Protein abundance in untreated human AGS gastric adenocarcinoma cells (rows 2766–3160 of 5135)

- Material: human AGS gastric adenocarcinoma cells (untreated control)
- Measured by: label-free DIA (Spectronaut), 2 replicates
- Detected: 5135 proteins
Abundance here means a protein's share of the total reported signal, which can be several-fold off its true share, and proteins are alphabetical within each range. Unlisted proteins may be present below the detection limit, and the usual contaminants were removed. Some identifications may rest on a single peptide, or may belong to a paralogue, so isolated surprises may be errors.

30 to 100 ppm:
ACP2 (Lysosomal acid phosphatase); ADSL (Adenylosuccinate lyase); AGFG1 (Arf-GAP domain and FG repeat-containing protein 1); AKR7A2 (Aflatoxin B1 aldehyde reductase member 2); ANK2 (Ankyrin-2); APOBEC3B (DNA dC->dU-editing enzyme APOBEC-3B); ARHGAP12 (Rho GTPase-activating protein 12); ARL8B (ADP-ribosylation factor-like protein 8B); ATAD3B (ATPase family AAA domain-containing protein 3B); ATP9A (Probable phospholipid-transporting ATPase IIA); BCL2L15 (Bcl-2-like protein 15); CDC42BPA (Serine/threonine-protein kinase MRCK alpha); CDK5 (Cyclin-dependent kinase 5); CHID1 (Chitinase domain-containing protein 1); CLCN5 (H(+)/Cl(-) exchange transporter 5); COG1 (Conserved oligomeric Golgi complex subunit 1); COMMD7 (COMM domain-containing protein 7); COMMD9 (COMM domain-containing protein 9); CRELD2 (Protein disulfide isomerase CRELD2); CRYZL1 (Quinone oxidoreductase-like protein 1); CUL1 (Cullin-1); DCTN3 (Dynactin subunit 3); DIMT1 (Dimethyladenosine transferase); DOHH (Deoxyhypusine hydroxylase); EIF2B3 (Translation initiation factor eIF2B subunit gamma); ELOVL1 (Very long chain fatty acid elongase 1).
EMC8 (ER membrane protein complex subunit 8); ENY2 (Transcription and mRNA export factor ENY2); FHOD1 (FH1/FH2 domain-containing protein 1); GCLC (Glutamate--cysteine ligase catalytic subunit); GET4 (Golgi to ER traffic protein 4 homolog); GID8 (Glucose-induced degradation protein 8 homolog); GLMN (Glomulin); GOLGA4 (Golgin subfamily A member 4); GRAMD1A (Protein Aster-A); HEXIM1 (Protein HEXIM1); HLA-H (Putative HLA class I histocompatibility antigen, alpha chain H); LARP4 (La-related protein 4); LPCAT1 (Lysophosphatidylcholine acyltransferase 1); MRPL54 (Large ribosomal subunit protein mL54); NCAPH (Condensin complex subunit 2); NDUFA3 (NADH dehydrogenase [ubiquinone] 1 alpha subcomplex subunit 3); NFIC (Nuclear factor 1 C-type); NHLRC2 (NHL repeat-containing protein 2); NHP2 (H/ACA ribonucleoprotein complex subunit 2); PAF1 (RNA polymerase II-associated factor 1 homolog); PBRM1 (Protein polybromo-1); PDS5B (Sister chromatid cohesion protein PDS5 homolog B); PHLDB2 (Pleckstrin homology-like domain family B member 2); PRKRA (Interferon-inducible double-stranded RNA-dependent protein kinase activator A); PTGES2 (Prostaglandin E synthase 2); PTPN14 (Tyrosine-protein phosphatase non-receptor type 14).
PYCR1 (Pyrroline-5-carboxylate reductase 1, mitochondrial); PYGM (Glycogen phosphorylase, muscle form); RAB29 (Ras-related protein Rab-7L1); RBMS2 (RNA-binding motif, single-stranded-interacting protein 2); REXO4 (RNA exonuclease 4); RNF40 (E3 ubiquitin-protein ligase BRE1B); ROMO1 (Reactive oxygen species modulator 1); SBNO1 (Protein strawberry notch homolog 1); SEH1L (Nucleoporin SEH1); SLX9 (Ribosome biogenesis protein SLX9 homolog); SMIM20 (Small integral membrane protein 20); SMN1 (Survival motor neuron protein); SPG21 (Maspardin); SRPK1 (SRSF protein kinase 1); SYF2 (Pre-mRNA-splicing factor SYF2); SYMPK (Symplekin); TBRG4 (FAST kinase domain-containing protein 4); TIMM10 (Mitochondrial import inner membrane translocase subunit Tim10); TMBIM6 (Bax inhibitor 1); TNFAIP8L1 (Tumor necrosis factor alpha-induced protein 8-like protein 1); TRNT1 (CCA tRNA nucleotidyltransferase 1, mitochondrial); TSNAX (Translin-associated protein X); TYMS (Thymidylate synthase); UBE2O ((E3-independent) E2 ubiquitin-conjugating enzyme); UBE2Q1 (Ubiquitin-conjugating enzyme E2 Q1); UBL4A (Ubiquitin-like protein 4A).
UHRF1 (E3 ubiquitin-protein ligase UHRF1); VPS16 (Vacuolar protein sorting-associated protein 16 homolog); VPS18 (Vacuolar protein sorting-associated protein 18 homolog); VPS33B (Vacuolar protein sorting-associated protein 33B); VPS45 (Vacuolar protein sorting-associated protein 45); VSNL1 (Visinin-like protein 1); ZC3H14 (Zinc finger CCCH domain-containing protein 14).

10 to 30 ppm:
ABCD3 (ATP-binding cassette sub-family D member 3); ABHD12 (Lysophosphatidylserine lipase ABHD12); ABHD6 (Monoacylglycerol lipase ABHD6); ACACA (Acetyl-CoA carboxylase 1); ACSS2 (Acetyl-coenzyme A synthetase, cytoplasmic); AGTRAP (Type-1 angiotensin II receptor-associated protein); AK6 (Adenylate kinase isoenzyme 6); ALG11 (GDP-Man:Man(3)GlcNAc(2)-PP-Dol alpha-1,2-mannosyltransferase); AMOT (Angiomotin); ANKFY1 (Rabankyrin-5); ANLN (Anillin); APH1A (Gamma-secretase subunit APH-1A); ARFIP2 (Arfaptin-2); ARHGEF7 (Rho guanine nucleotide exchange factor 7); ARMC1 (Armadillo repeat-containing protein 1); ARMC10 (Armadillo repeat-containing protein 10); ARMT1 (Damage-control phosphatase ARMT1); ATG16L1 (Autophagy-related protein 16-1); ATP11A (Phospholipid-transporting ATPase IH); ATP2C1 (Calcium-transporting ATPase type 2C member 1); ATP6AP2 (Renin receptor); ATP6V1G1 (V-type proton ATPase subunit G 1); ATXN2 (Ataxin-2).
AUP1 (Lipid droplet-regulating VLDL assembly factor AUP1); BAZ1B (Tyrosine-protein kinase BAZ1B); BCAR1 (Breast cancer anti-estrogen resistance protein 1); BRD3 (Bromodomain-containing protein 3); C12orf57 (Protein C10); C4A/C4B (Complement C4-A); CANT1 (Soluble calcium-activated nucleotidase 1); CASP8 (Caspase-8); CBX5 (Chromobox protein homolog 5); CBX8 (Chromobox protein homolog 8); CCDC12 (Coiled-coil domain-containing protein 12); CCDC134 (Coiled-coil domain-containing protein 134); CCDC9 (Coiled-coil domain-containing protein 9); CD276 (CD276 antigen); CDC34 (Ubiquitin-conjugating enzyme E2 R1); CDC42EP1 (Cdc42 effector protein 1); CDCP1 (CUB domain-containing protein 1); CDKN2B (Cyclin-dependent kinase 4 inhibitor B); CHCHD1 (Small ribosomal subunit protein mS37); CHLSN (Protein cholesin); CHMP4C (Charged multivesicular body protein 4c); CHMP5 (Charged multivesicular body protein 5); CKS1B (Cyclin-dependent kinases regulatory subunit 1).
CLASP1 (CLIP-associating protein 1); CLN5 (Bis(monoacylglycero)phosphate synthase CLN5); COA6 (Cytochrome c oxidase assembly factor 6 homolog); COMMD6 (COMM domain-containing protein 6); COQ9 (Ubiquinone biosynthesis protein COQ9, mitochondrial); CSNK1D (Casein kinase I isoform delta); CTH (Cystathionine gamma-lyase); CTR9 (RNA polymerase-associated protein CTR9 homolog); CYSTM1 (Cysteine-rich and transmembrane domain-containing protein 1); DAB2 (Disabled homolog 2); DCPS (m7GpppX diphosphatase); DCTN6 (Dynactin subunit 6); DDX41 (Probable ATP-dependent RNA helicase DDX41); DDX49 (Probable ATP-dependent RNA helicase DDX49); DDX50 (ATP-dependent RNA helicase DDX50); DDX60 (Probable ATP-dependent RNA helicase DDX60); DEGS1 (Sphingolipid delta(4)-desaturase DES1); DHX29 (ATP-dependent RNA helicase DHX29); DIAPH3 (Protein diaphanous homolog 3); DNAH7 (Dynein axonemal heavy chain 7); DNAJB2 (DnaJ homolog subfamily B member 2); DNAJC11 (DnaJ homolog subfamily C member 11); DNMT1 (DNA (cytosine-5)-methyltransferase 1).
DOCK9 (Dedicator of cytokinesis protein 9); DYNLT1 (Dynein light chain Tctex-type 1); E2F1 (Transcription factor E2F1); ECI2 (Enoyl-CoA delta isomerase 2); EDEM3 (ER degradation-enhancing alpha-mannosidase-like protein 3); EHD2 (EH domain-containing protein 2); EPDR1 (Mammalian ependymin-related protein 1); EPS15 (Epidermal growth factor receptor substrate 15); ERLIN1 (Erlin-1); ESF1 (ESF1 homolog); ESRP2 (Epithelial splicing regulatory protein 2); EXD2 (Exonuclease 3'-5' domain-containing protein 2); EXOC2 (Exocyst complex component 2); EXOSC4 (Exosome complex component RRP41); EXOSC8 (Exosome complex component RRP43); FAM177A1 (Protein FAM177A1); FBXL18 (F-box/LRR-repeat protein 18); FBXO30 (F-box only protein 30); FLAD1 (FAD synthase); FYTTD1 (UAP56-interacting factor); GALNT3 (Polypeptide N-acetylgalactosaminyltransferase 3); GAMT (Guanidinoacetate N-methyltransferase); GATAD2A (Transcriptional repressor p66-alpha).
GATAD2B (Transcriptional repressor p66-beta); GCC1 (GRIP and coiled-coil domain-containing protein 1); GM2A (Ganglioside GM2 activator); GMFG (Glia maturation factor gamma); GMPR2 (GMP reductase 2); GNA13 (Guanine nucleotide-binding protein subunit alpha-13); GNG10 (Guanine nucleotide-binding protein G(I)/G(S)/G(O) subunit gamma-10); GOSR1 (Golgi SNAP receptor complex member 1); GPR82 (Probable G-protein coupled receptor 82); GPRC5C (G-protein coupled receptor family C group 5 member C); GTF2A1 (Transcription initiation factor IIA subunit 1); GTPBP6 (Putative GTP-binding protein 6); HARS2 (Histidine--tRNA ligase, mitochondrial); HERC4 (Probable E3 ubiquitin-protein ligase HERC4); HIGD1A (HIG1 domain family member 1A, mitochondrial); HMBS (Porphobilinogen deaminase); HSBP1 (Heat shock factor-binding protein 1); HTATSF1 (17S U2 SnRNP complex component HTATSF1); IAH1 (Isoamyl acetate-hydrolyzing esterase 1 homolog); IFI27 (Interferon alpha-inducible protein 27, mitochondrial); INTS6 (Integrator complex subunit 6); ISCU (Iron-sulfur cluster assembly enzyme ISCU); ITPK1 (Inositol-tetrakisphosphate 1-kinase).
IVNS1ABP (Influenza virus NS1A-binding protein); JMJD6 (Bifunctional arginine demethylase and lysyl-hydroxylase JMJD6); KDSR (3-ketodihydrosphingosine reductase); KGD4 (Alpha-ketoglutarate dehydrogenase component 4); KLHDC2 (Kelch domain-containing protein 2); KPNA1 (Importin subunit alpha-5); L1CAM (Neural cell adhesion molecule L1); LARP7 (La-related protein 7); LCLAT1 (Lysocardiolipin acyltransferase 1); LDAH (Lipid droplet-associated hydrolase); LEMD3 (Inner nuclear membrane protein Man1); LEO1 (RNA polymerase-associated protein LEO1); LMAN2L (VIP36-like protein); LPCAT3 (Lysophospholipid acyltransferase 5); LPCAT4 (Lysophospholipid acyltransferase LPCAT4); LRRC57 (Leucine-rich repeat-containing protein 57); LUC7L3 (Luc7-like protein 3); LY6G6C (Lymphocyte antigen 6 complex locus protein G6c); LZIC (Protein LZIC); MACC1 (Metastasis-associated in colon cancer protein 1); MAGED2 (Melanoma-associated antigen D2); MAP3K20 (Mitogen-activated protein kinase kinase kinase 20); MECR (Enoyl-[acyl-carrier-protein] reductase, mitochondrial).
MIOS (GATOR2 complex protein MIOS); MOB2 (MOB kinase activator 2); MOCS2 (Molybdopterin synthase sulfur carrier subunit); MRPL27 (Large ribosomal subunit protein bL27m); MRPL28 (Large ribosomal subunit protein bL28m); MRPL48 (Large ribosomal subunit protein mL48); MRPS12 (Small ribosomal subunit protein uS12m); MRPS18A (Large ribosomal subunit protein mL66); MRPS18C (Small ribosomal subunit protein bS18m); MRPS9 (Small ribosomal subunit protein uS9m); MTG1 (Mitochondrial ribosome-associated GTPase 1); MTX2 (Metaxin-2); MVB12A (Multivesicular body subunit 12A); MYG1 (MYG1 exonuclease); NAT14 (Probable N-acetyltransferase 14); NCBP3 (Nuclear cap-binding protein subunit 3); NCK1 (SH2/SH3 adapter protein NCK1); NDUFA12 (NADH dehydrogenase [ubiquinone] 1 alpha subcomplex subunit 12); NDUFB6 (NADH dehydrogenase [ubiquinone] 1 beta subcomplex subunit 6); NDUFC1 (NADH dehydrogenase [ubiquinone] 1 subunit C1, mitochondrial); NDUFS8 (NADH dehydrogenase [ubiquinone] iron-sulfur protein 8, mitochondrial); NDUFV3 (NADH dehydrogenase [ubiquinone] flavoprotein 3, mitochondrial); NECAP1 (Adaptin ear-binding coat-associated protein 1).
NECAP2 (Adaptin ear-binding coat-associated protein 2); NEK9 (Serine/threonine-protein kinase Nek9); NELFA (Negative elongation factor A); NELFCD (Negative elongation factor C/D); NIP7 (60S ribosome subunit biogenesis protein NIP7 homolog); NIPSNAP3A (Protein NipSnap homolog 3A); NLE1 (Notchless protein homolog 1); NMD3 (60S ribosomal export protein NMD3); NME3 (Nucleoside diphosphate kinase 3); NOLC1 (Nucleolar and coiled-body phosphoprotein 1); NOP14 (Nucleolar protein 14); NPC1 (NPC intracellular cholesterol transporter 1); NRBP1 (Nuclear receptor-binding protein); NSMCE4A (Non-structural maintenance of chromosomes element 4 homolog A); NTMT1 (N-terminal Xaa-Pro-Lys N-methyltransferase 1); NUDT16L1 (Tudor-interacting repair regulator protein); NUP35 (Nucleoporin NUP35); NUP43 (Nucleoporin Nup43); ODR4 (Protein odr-4 homolog); OLR1 (Oxidized low-density lipoprotein receptor 1); OSBPL8 (Oxysterol-binding protein-related protein 8); PACS1 (Phosphofurin acidic cluster sorting protein 1); PARP9 (Protein mono-ADP-ribosyltransferase PARP9).
PCBD2 (Pterin-4-alpha-carbinolamine dehydratase 2); PCID2 (PCI domain-containing protein 2); PDLIM4 (PDZ and LIM domain protein 4); PEDS1 (Plasmanylethanolamine desaturase 1); PEF1 (Peflin); PELP1 (Proline-, glutamic acid- and leucine-rich protein 1); PIK3C2A (Phosphatidylinositol 4-phosphate 3-kinase C2 domain-containing subunit alpha); PLGRKT (Plasminogen receptor (KT)); PML (Protein PML); PNO1 (RNA-binding protein PNO1); POLDIP3 (Polymerase delta-interacting protein 3); POLR2J/POLR2J3 (DNA-directed RNA polymerase II subunit RPB11-a); PPIL3 (Peptidyl-prolyl cis-trans isomerase-like 3); PPIL4 (Peptidyl-prolyl cis-trans isomerase-like 4); PPM1A (Protein phosphatase 1A); PPOX (Protoporphyrinogen oxidase); PPP1R10 (Serine/threonine-protein phosphatase 1 regulatory subunit 10); PPP1R14B (Protein phosphatase 1 regulatory subunit 14B); PPP4R1 (Serine/threonine-protein phosphatase 4 regulatory subunit 1); PPP4R2 (Serine/threonine-protein phosphatase 4 regulatory subunit 2); PRKAA1 (5'-AMP-activated protein kinase catalytic subunit alpha-1); PRPF38A (Pre-mRNA-splicing factor 38A); PTRH2 (Peptidyl-tRNA hydrolase 2, mitochondrial).
PTTG1IP (Pituitary tumor-transforming gene 1 protein-interacting protein); QSOX2 (Sulfhydryl oxidase 2); RAB5B (Ras-related protein Rab-5B); RAB6C (Ras-related protein Rab-6C); RALGAPB (Ral GTPase-activating protein subunit beta); RBBP9 (Serine hydrolase RBBP9); RBM15 (RNA-binding protein 15); RBM22 (Pre-mRNA-splicing factor RBM22); RBM34 (RNA-binding protein 34); RCOR1 (REST corepressor 1); RDH14 (Retinol dehydrogenase 14); RER1 (Protein RER1); RFC5 (Replication factor C subunit 5); RFT1 (Man(5)GlcNAc(2)-PP-dolichol translocation protein RFT1); RHOT2 (Mitochondrial Rho GTPase 2); RHPN2 (Rhophilin-2); RNASEH2A (Ribonuclease H2 subunit A); RNASEH2B (Ribonuclease H2 subunit B); RNASEH2C (Ribonuclease H2 subunit C); RNF181 (E3 ubiquitin-protein ligase RNF181); RPS6KA1 (Ribosomal protein S6 kinase alpha-1); RSL24D1 (Probable ribosome biogenesis protein RLP24); SAP30 (Histone deacetylase complex subunit SAP30).
SAR1B (Small COPII coat GTPase SAR1B); SCAF4 (SR-related and CTD-associated factor 4); SCYL2 (SCY1-like protein 2); SDAD1 (Protein SDA1 homolog); SDF2 (Stromal cell-derived factor 2); SH2D4A (SH2 domain-containing protein 4A); SLC16A3 (Monocarboxylate transporter 4); SLC31A1 (High affinity copper uptake protein 1); SLC33A1 (Acetyl-coenzyme A transporter 1); SNF8 (Vacuolar-sorting protein SNF8); SNRNP27 (U4/U6.U5 small nuclear ribonucleoprotein 27 kDa protein); SNTB2 (Beta-2-syntrophin); SOX9 (Transcription factor SOX-9); SPPL2A (Signal peptide peptidase-like 2A); SQSTM1 (Sequestosome-1); SRSF5 (Serine/arginine-rich splicing factor 5); SUCLG2 (Succinate--CoA ligase [GDP-forming] subunit beta, mitochondrial); SUMF1 (Formylglycine-generating enzyme); SUN2 (SUN domain-containing protein 2); SUPT6H (Transcription elongation factor SPT6); TACC1 (Transforming acidic coiled-coil-containing protein 1); TACO1 (Translational activator of cytochrome c oxidase 1); TAP2 (Antigen peptide transporter 2).
TAX1BP1 (Tax1-binding protein 1); TBCE (Tubulin-specific chaperone E); TEX10 (Testis-expressed protein 10); TEX13C (Testis-expressed protein 13C); TEX264 (Testis-expressed protein 264); THOC1 (THO complex subunit 1); THOC2 (THO complex subunit 2); THOC5 (THO complex subunit 5); TIMM8A (Mitochondrial import inner membrane translocase subunit Tim8 A); TMEM11 (Transmembrane protein 11, mitochondrial); TMEM126A (Transmembrane protein 126A); TMEM167A (Protein kish-A); TMEM192 (Transmembrane protein 192); TMEM205 (Transmembrane protein 205); TPD52 (Tumor protein D52); TPX2 (Targeting protein for Xklp2); TRAPPC2/TRAPPC2B (Trafficking protein particle complex subunit 2); TRIM11 (E3 ubiquitin-protein ligase TRIM11); TRIM47 (E3 ubiquitin-protein ligase TRIM47); TRIM56 (E3 ubiquitin-protein ligase TRIM56); TSFM (Elongation factor Ts, mitochondrial); TSPYL2 (Testis-specific Y-encoded-like protein 2); TST (Thiosulfate sulfurtransferase).
TUBGCP2 (Gamma-tubulin complex component 2); TUSC2 (Tumor suppressor candidate 2); TXLNG (Gamma-taxilin); TXNRD2 (Thioredoxin reductase 2, mitochondrial); UBAP2 (Ubiquitin-associated protein 2); UBE2D1 (Ubiquitin-conjugating enzyme E2 D1); UBE2L6 (Ubiquitin/ISG15-conjugating enzyme E2 L6); UBE2S (Ubiquitin-conjugating enzyme E2 S); UBE3A (Ubiquitin-protein ligase E3A); UBE4A (Ubiquitin conjugation factor E4 A); UGT1A6 (UDP-glucuronosyltransferase 1A6); UQCC1 (Ubiquinol-cytochrome c reductase complex assembly factor 1); USP4 (Ubiquitin carboxyl-terminal hydrolase 4); USP8 (Ubiquitin carboxyl-terminal hydrolase 8); UTP20 (Small subunit processome component 20 homolog); VPS11 (Vacuolar protein sorting-associated protein 11 homolog); VPS13C (Intermembrane lipid transfer protein VPS13C); VTI1A (Vesicle transport through interaction with t-SNAREs homolog 1A); WAC (WW domain-containing adapter protein with coiled-coil); WAPL (Wings apart-like protein homolog); WASL (Actin nucleation-promoting factor WASL); WDHD1 (WD repeat and HMG-box DNA-binding protein 1); WDR26 (WD repeat-containing protein 26).
WDR41 (WD repeat-containing protein 41); WDR44 (WD repeat-containing protein 44); WFS1 (Wolframin); WIPF2 (WAS/WASL-interacting protein family member 2); YTHDF2 (YTH domain-containing family protein 2); ZBTB8OS (Protein archease); ZC3H4 (Zinc finger CCCH domain-containing protein 4); ZCCHC9 (Zinc finger CCHC domain-containing protein 9); ZMAT2 (Zinc finger matrin-type protein 2); ZNF598 (E3 ubiquitin-protein ligase ZNF598); ZW10 (Centromere/kinetochore protein zw10 homolog).